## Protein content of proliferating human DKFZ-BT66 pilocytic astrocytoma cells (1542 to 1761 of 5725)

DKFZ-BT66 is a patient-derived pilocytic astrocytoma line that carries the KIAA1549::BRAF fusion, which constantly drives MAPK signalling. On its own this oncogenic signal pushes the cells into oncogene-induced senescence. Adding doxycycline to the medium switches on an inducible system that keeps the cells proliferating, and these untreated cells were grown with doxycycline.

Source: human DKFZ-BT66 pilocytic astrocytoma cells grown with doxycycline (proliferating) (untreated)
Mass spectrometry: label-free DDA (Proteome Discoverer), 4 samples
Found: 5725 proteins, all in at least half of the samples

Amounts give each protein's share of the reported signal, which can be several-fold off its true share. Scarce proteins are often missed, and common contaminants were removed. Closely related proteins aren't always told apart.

| symbol | accession | description | amount (ppm) |
| --- | --- | --- | --- |
| EIF5 | P55010 | Eukaryotic translation initiation factor 5 | 80 |
| CMPK1 | P30085 | UMP-CMP kinase | 80 |
| THYN1 | Q9P016 | Thymocyte nuclear protein 1 | 79 |
| PSMB9 | P28065 | Proteasome subunit beta type-9 | 79 |
| PPFIBP1 | Q86W92 | Liprin-beta-1 | 79 |
| ETFDH | Q16134 | Electron transfer flavoprotein-ubiquinone oxidoreductase, mitochondrial | 79 |
| RPL35 | P42766 | Large ribosomal subunit protein uL29 | 79 |
| TM9SF2 | Q99805 | Transmembrane 9 superfamily member 2 | 79 |
| NDUFS6 | O75380 | NADH dehydrogenase [ubiquinone] iron-sulfur protein 6, mitochondrial | 79 |
| SRP54 | P61011 | Signal recognition particle subunit SRP54 | 79 |
| NDUFA5 | Q16718 | NADH dehydrogenase [ubiquinone] 1 alpha subcomplex subunit 5 | 79 |
| DST | Q03001 | Dystonin | 79 |
| NDUFAF2 | Q8N183 | NADH dehydrogenase [ubiquinone] 1 alpha subcomplex assembly factor 2 | 79 |
| MAT2B | Q9NZL9 | Methionine adenosyltransferase 2 subunit beta | 79 |
| KPNA6 | O60684 | Importin subunit alpha-7 | 79 |
| HIBCH | Q6NVY1 | 3-hydroxyisobutyryl-CoA hydrolase, mitochondrial | 79 |
| NUP88 | Q99567 | Nuclear pore complex protein Nup88 | 78 |
| LAMP1 | P11279 | Lysosome-associated membrane glycoprotein 1 | 78 |
| COL18A1 | P39060 | Collagen alpha-1(XVIII) chain | 78 |
| CCDC86 | Q9H6F5 | Coiled-coil domain-containing protein 86 | 78 |
| TSPO | P30536 | Translocator protein | 78 |
| BMP1 | P13497 | Bone morphogenetic protein 1 | 77 |
| SRM | P19623 | Spermidine synthase | 77 |
| RAB13 | P51153 | Ras-related protein Rab-13 | 77 |
| DDX39A | O00148 | ATP-dependent RNA helicase DDX39A | 77 |
| PFDN6 | O15212 | Prefoldin subunit 6 | 77 |
| PON2 | Q15165 | Serum paraoxonase/arylesterase 2 | 77 |
| TRIP6 | Q15654 | Thyroid receptor-interacting protein 6 | 76 |
| ITGA3 | P26006 | Integrin alpha-3 | 76 |
| FERMT2 | Q96AC1 | Fermitin family homolog 2 | 76 |
| CLIP1 | P30622 | CAP-Gly domain-containing linker protein 1 | 76 |
| FXR2 | P51116 | RNA-binding protein FXR2 | 76 |
| YME1L1 | Q96TA2 | ATP-dependent zinc metalloprotease YME1L1 | 76 |
| PTGFRN | Q9P2B2 | Prostaglandin F2 receptor negative regulator | 76 |
| RPL14 | P50914 | Large ribosomal subunit protein eL14 | 75 |
| MAGED2 | Q9UNF1 | Melanoma-associated antigen D2 | 75 |
| DAD1 | P61803 | Dolichyl-diphosphooligosaccharide--protein glycosyltransferase subunit DAD1 | 75 |
| GALK1 | P51570 | Galactokinase | 75 |
| CEP170 | Q5SW79 | Centrosomal protein of 170 kDa | 75 |
| STAT3 | P40763 | Signal transducer and activator of transcription 3 | 75 |
| BAG6 | P46379 | Large proline-rich protein BAG6 | 75 |
| LRRFIP2 | Q9Y608 | Leucine-rich repeat flightless-interacting protein 2 | 75 |
| HERC4 | Q5GLZ8 | Probable E3 ubiquitin-protein ligase HERC4 | 75 |
| PGLS | O95336 | 6-phosphogluconolactonase | 74 |
| PWP2 | Q15269 | Periodic tryptophan protein 2 homolog | 74 |
| DPP4 | P27487 | Dipeptidyl peptidase 4 | 74 |
| CACNA2D1 | P54289 | Voltage-dependent calcium channel subunit alpha-2/delta-1 | 74 |
| FNDC3A | Q9Y2H6 | Fibronectin type-III domain-containing protein 3A | 74 |
| CD82 | P27701 | CD82 antigen | 74 |
| METAP1 | P53582 | Methionine aminopeptidase 1 | 74 |
| HK2 | P52789 | Hexokinase-2 | 73 |
| NUP107 | P57740 | Nuclear pore complex protein Nup107 | 73 |
| ACAD9 | Q9H845 | Complex I assembly factor ACAD9, mitochondrial | 73 |
| IGFBP2 | P18065 | Insulin-like growth factor-binding protein 2 | 73 |
| GNA11 | P29992 | Guanine nucleotide-binding protein subunit alpha-11 | 73 |
| PAPSS2 | O95340 | Bifunctional 3'-phosphoadenosine 5'-phosphosulfate synthase 2 | 73 |
| RBM8A | Q9Y5S9 | RNA-binding protein 8A | 73 |
| MGST1 | P10620 | Microsomal glutathione S-transferase 1 | 73 |
| MRE11 | P49959 | Double-strand break repair protein MRE11 | 73 |
| XRCC4 | Q13426 | DNA repair protein XRCC4 | 73 |
| AFAP1 | Q8N556 | Actin filament-associated protein 1 | 73 |
| FHOD1 | Q9Y613 | FH1/FH2 domain-containing protein 1 | 72 |
| BACC1 | Q8IXM2 | BPTF-associated chromatin complex component 1 | 72 |
| NAXE | Q8NCW5 | NAD(P)H-hydrate epimerase | 72 |
| ABHD11 | Q8NFV4 | sn-1-specific diacylglycerol lipase ABHD11 | 72 |
| UFD1 | Q92890 | Ubiquitin recognition factor in ER-associated degradation protein 1 | 72 |
| NCKAP1 | Q9Y2A7 | Nck-associated protein 1 | 72 |
| CARHSP1 | Q9Y2V2 | Calcium-regulated heat-stable protein 1 | 72 |
| STC1 | P52823 | Stanniocalcin-1 | 72 |
| TOMM22 | Q9NS69 | Mitochondrial import receptor subunit TOM22 homolog | 72 |
| COX7C | P15954 | Cytochrome c oxidase subunit 7C, mitochondrial | 72 |
| DAP3 | P51398 | Small ribosomal subunit protein mS29 | 72 |
| AP3M1 | Q9Y2T2 | AP-3 complex subunit mu-1 | 72 |
| UNC45A | Q9H3U1 | Protein unc-45 homolog A | 72 |
| TST | Q16762 | Thiosulfate sulfurtransferase | 71 |
| PLAU | P00749 | Urokinase-type plasminogen activator | 71 |
| PTPA | Q15257 | Serine/threonine-protein phosphatase 2A activator | 71 |
| SMAD1 | Q15797 | Mothers against decapentaplegic homolog 1 | 71 |
| EDF1 | O60869 | Endothelial differentiation-related factor 1 | 71 |
| SF3B4 | Q15427 | Splicing factor 3B subunit 4 | 71 |
| VPS26A | O75436 | Vacuolar protein sorting-associated protein 26A | 71 |
| DDX42 | Q86XP3 | ATP-dependent RNA helicase DDX42 | 71 |
| TXNDC17 | Q9BRA2 | Thioredoxin domain-containing protein 17 | 71 |
| TOP2A | P11388 | DNA topoisomerase 2-alpha | 71 |
| PDCD4 | Q53EL6 | Programmed cell death protein 4 | 71 |
| ILVBL | A1L0T0 | 2-hydroxyacyl-CoA lyase 2 | 71 |
| TOP1 | P11387 | DNA topoisomerase 1 | 71 |
| NELFA | Q9H3P2 | Negative elongation factor A | 70 |
| AFDN | P55196 | Afadin | 70 |
| GNAI3 | P08754 | Guanine nucleotide-binding protein G(i) subunit alpha-3 | 70 |
| APEH | P13798 | Acylamino-acid-releasing enzyme | 70 |
| ADAMTSL1 | Q8N6G6 | ADAMTS-like protein 1 | 70 |
| PI4K2A | Q9BTU6 | Phosphatidylinositol 4-kinase type 2-alpha | 70 |
| SWAP70 | Q9UH65 | Switch-associated protein 70 | 70 |
| HGS | O14964 | Hepatocyte growth factor-regulated tyrosine kinase substrate | 70 |
| SNRPE | P62304 | Small nuclear ribonucleoprotein E | 70 |
| HMGCL | P35914 | Hydroxymethylglutaryl-CoA lyase, mitochondrial | 69 |
| GORASP2 | Q9H8Y8 | Golgi reassembly-stacking protein 2 | 69 |
| COPS2 | P61201 | COP9 signalosome complex subunit 2 | 69 |
| SORBS2 | O94875 | Sorbin and SH3 domain-containing protein 2 | 69 |
| HAT1 | O14929 | Histone acetyltransferase type B catalytic subunit | 69 |
| DPF2 | Q92785 | Zinc finger protein ubi-d4 | 69 |
| NDUFA12 | Q9UI09 | NADH dehydrogenase [ubiquinone] 1 alpha subcomplex subunit 12 | 69 |
| HDAC2 | Q92769 | Histone deacetylase 2 | 69 |
| EIF2AK2 | P19525 | Interferon-induced, double-stranded RNA-activated protein kinase | 69 |
| PPP1R18 | Q6NYC8 | Phostensin | 69 |
| NDUFS5 | O43920 | NADH dehydrogenase [ubiquinone] iron-sulfur protein 5 | 69 |
| MRPL11 | Q9Y3B7 | Large ribosomal subunit protein uL11m | 68 |
| DNMBP | Q6XZF7 | Dynamin-binding protein | 68 |
| SLC27A4 | Q6P1M0 | Long-chain fatty acid transport protein 4 | 68 |
| AKR7A2 | O43488 | Aflatoxin B1 aldehyde reductase member 2 | 68 |
| PRRC2C | Q9Y520 | Protein PRRC2C | 68 |
| RFC4 | P35249 | Replication factor C subunit 4 | 68 |
| XPNPEP1 | Q9NQW7 | Xaa-Pro aminopeptidase 1 | 68 |
| AGFG1 | P52594 | Arf-GAP domain and FG repeat-containing protein 1 | 68 |
| PKN1 | Q16512 | Serine/threonine-protein kinase N1 | 68 |
| USP10 | Q14694 | Ubiquitin carboxyl-terminal hydrolase 10 | 68 |
| HMOX2 | P30519 | Heme oxygenase 2 | 68 |
| RTN1 | Q16799 | Reticulon-1 | 68 |
| MPDU1 | O75352 | Mannose-P-dolichol utilization defect 1 protein | 68 |
| PDXK | O00764 | Pyridoxal kinase | 68 |
| MTCH1 | Q9NZJ7 | Mitochondrial carrier homolog 1 | 68 |
| LRRC47 | Q8N1G4 | Leucine-rich repeat-containing protein 47 | 68 |
| NDUFA8 | P51970 | NADH dehydrogenase [ubiquinone] 1 alpha subcomplex subunit 8 | 68 |
| RAB10 | P61026 | Ras-related protein Rab-10 | 67 |
| MAP1A | P78559 | Microtubule-associated protein 1A | 67 |
| PNISR | Q8TF01 | Arginine/serine-rich protein PNISR | 67 |
| LARP1 | Q6PKG0 | La-related protein 1 | 67 |
| RCN2 | Q14257 | Reticulocalbin-2 | 67 |
| SBDS | Q9Y3A5 | Ribosome maturation protein SBDS | 67 |
| GFM1 | Q96RP9 | Elongation factor G, mitochondrial | 67 |
| CTBP1 | Q13363 | C-terminal-binding protein 1 | 67 |
| TUBG1 | P23258 | Tubulin gamma-1 chain | 67 |
| H6PD | O95479 | GDH/6PGL endoplasmic bifunctional protein | 67 |
| SNRPC | P09234 | U1 small nuclear ribonucleoprotein C | 67 |
| NOLC1 | Q14978 | Nucleolar and coiled-body phosphoprotein 1 | 67 |
| FHL1 | Q13642 | Four and a half LIM domains protein 1 | 67 |
| PCSK1 | P29120 | Neuroendocrine convertase 1 | 67 |
| RAB8A | P61006 | Ras-related protein Rab-8A | 67 |
| RANBP3 | Q9H6Z4 | Ran-binding protein 3 | 67 |
| KIF23 | Q02241 | Kinesin-like protein KIF23 | 67 |
| DNPEP | Q9ULA0 | Aspartyl aminopeptidase | 66 |
| SUPT5H | O00267 | Transcription elongation factor SPT5 | 66 |
| DDAH2 | O95865 | Putative hydrolase DDAH2 | 66 |
| FBN1 | P35555 | Fibrillin-1 | 66 |
| RAB3B | P20337 | Ras-related protein Rab-3B | 66 |
| NXF1 | Q9UBU9 | Nuclear RNA export factor 1 | 66 |
| PPP2R2A | P63151 | Serine/threonine-protein phosphatase 2A 55 kDa regulatory subunit B alpha isoform | 66 |
| MCTS1 | Q9ULC4 | Malignant T-cell-amplified sequence 1 | 66 |
| COPG2 | Q9UBF2 | Coatomer subunit gamma-2 | 65 |
| VCAM1 | P19320 | Vascular cell adhesion protein 1 | 65 |
| MRPL39 | Q9NYK5 | Large ribosomal subunit protein mL39 | 65 |
| ARL3 | P36405 | ADP-ribosylation factor-like protein 3 | 65 |
| PTPN11 | Q06124 | Tyrosine-protein phosphatase non-receptor type 11 | 65 |
| CDV3 | Q9UKY7 | Protein CDV3 homolog | 65 |
| RAB5A | P20339 | Ras-related protein Rab-5A | 65 |
| IPO9 | Q96P70 | Importin-9 | 65 |
| SPCS3 | P61009 | Signal peptidase complex subunit 3 | 65 |
| GOLGA3 | Q08378 | Golgin subfamily A member 3 | 65 |
| IRF2BPL | Q9H1B7 | Probable E3 ubiquitin-protein ligase IRF2BPL | 65 |
| COPS5 | Q92905 | COP9 signalosome complex subunit 5 | 64 |
| PEX14 | O75381 | Peroxisomal membrane protein PEX14 | 64 |
| NSDHL | Q15738 | Sterol-4-alpha-carboxylate 3-dehydrogenase, decarboxylating | 64 |
| PDAP1 | Q13442 | 28 kDa heat- and acid-stable phosphoprotein | 64 |
| LAMA5 | O15230 | Laminin subunit alpha-5 | 64 |
| NT5DC2 | Q9H857 | 5'-nucleotidase domain-containing protein 2 | 64 |
| PLRG1 | O43660 | Pleiotropic regulator 1 | 64 |
| MBOAT7 | Q96N66 | Membrane-bound acylglycerophosphatidylinositol O-acyltransferase MBOAT7 | 64 |
| DIAPH1 | O60610 | Protein diaphanous homolog 1 | 64 |
| TBL2 | Q9Y4P3 | Transducin beta-like protein 2 | 64 |
| CD81 | P60033 | CD81 antigen | 64 |
| MTA2 | O94776 | Metastasis-associated protein MTA2 | 64 |
| UHRF1 | Q96T88 | E3 ubiquitin-protein ligase UHRF1 | 64 |
| HDGFL2 | Q7Z4V5 | Hepatoma-derived growth factor-related protein 2 | 64 |
| GNL3 | Q9BVP2 | Guanine nucleotide-binding protein-like 3 | 63 |
| PXN | P49023 | Paxillin | 63 |
| NDUFA6 | P56556 | NADH dehydrogenase [ubiquinone] 1 alpha subcomplex subunit 6 | 63 |
| SH3BGRL | O75368 | Adapter SH3BGRL | 63 |
| RAB5C | P51148 | Ras-related protein Rab-5C | 63 |
| NDUFA2 | O43678 | NADH dehydrogenase [ubiquinone] 1 alpha subcomplex subunit 2 | 63 |
| CELF1 | Q92879 | CUGBP Elav-like family member 1 | 63 |
| MAGT1 | Q9H0U3 | Dolichyl-diphosphooligosaccharide--protein glycosyltransferase subunit MAGT1 | 63 |
| KIFC1 | Q9BW19 | Kinesin-like protein KIFC1 | 63 |
| CMAS | Q8NFW8 | N-acylneuraminate cytidylyltransferase | 63 |
| ITGB3 | P05106 | Integrin beta-3 | 63 |
| MOXD1 | Q6UVY6 | DBH-like monooxygenase protein 1 | 63 |
| DIDO1 | Q9BTC0 | Death-inducer obliterator 1 | 63 |
| CHMP4B | Q9H444 | Charged multivesicular body protein 4b | 63 |
| LANCL1 | O43813 | Glutathione S-transferase LANCL1 | 62 |
| SPATS2 | Q86XZ4 | Spermatogenesis-associated serine-rich protein 2 | 62 |
| TMED5 | Q9Y3A6 | Transmembrane emp24 domain-containing protein 5 | 62 |
| RFC2 | P35250 | Replication factor C subunit 2 | 62 |
| QDPR | P09417 | Dihydropteridine reductase | 62 |
| CSNK2B | P67870 | Casein kinase II subunit beta | 62 |
| OCIAD2 | Q56VL3 | OCIA domain-containing protein 2 | 62 |
| STXBP1 | P61764 | Syntaxin-binding protein 1 | 62 |
| ATXN10 | Q9UBB4 | Ataxin-10 | 62 |
| NDUFS8 | O00217 | NADH dehydrogenase [ubiquinone] iron-sulfur protein 8, mitochondrial | 62 |
| FNDC3B | Q53EP0 | Fibronectin type III domain-containing protein 3B | 62 |
| CEMIP | Q8WUJ3 | Cell migration-inducing and hyaluronan-binding protein | 61 |
| H1-10 | Q92522 | Histone H1.10 | 61 |
| PURB | Q96QR8 | Transcriptional regulator protein Pur-beta | 61 |
| MAP1S | Q66K74 | Microtubule-associated protein 1S | 61 |
| PGM3 | O95394 | Phosphoacetylglucosamine mutase | 61 |
| OSBP | P22059 | Oxysterol-binding protein 1 | 61 |
| AP3S1 | Q92572 | AP-3 complex subunit sigma-1 | 61 |
| MRPL37 | Q9BZE1 | Large ribosomal subunit protein mL37 | 61 |
| PIGS | Q96S52 | GPI-anchor transamidase component PIGS | 61 |
| DNAJB1 | P25685 | DnaJ homolog subfamily B member 1 | 60 |
| POLR1C | O15160 | DNA-directed RNA polymerases I and III subunit RPAC1 | 60 |
| TASOR | Q9UK61 | Protein TASOR | 60 |
| FAM162A | Q96A26 | Protein FAM162A | 60 |
| CXCL8 | P10145 | Interleukin-8 | 60 |
| MCMBP | Q9BTE3 | Mini-chromosome maintenance complex-binding protein | 60 |
| SART1 | O43290 | U4/U6.U5 tri-snRNP-associated protein 1 | 60 |
| SUGT1 | Q9Y2Z0 | Protein SGT1 homolog | 60 |
| NUP188 | Q5SRE5 | Nucleoporin NUP188 | 60 |
| YIF1A | O95070 | Protein YIF1A | 60 |
| RPRD2 | Q5VT52 | Regulation of nuclear pre-mRNA domain-containing protein 2 | 60 |
| SPAG9 | O60271 | C-Jun-amino-terminal kinase-interacting protein 4 | 60 |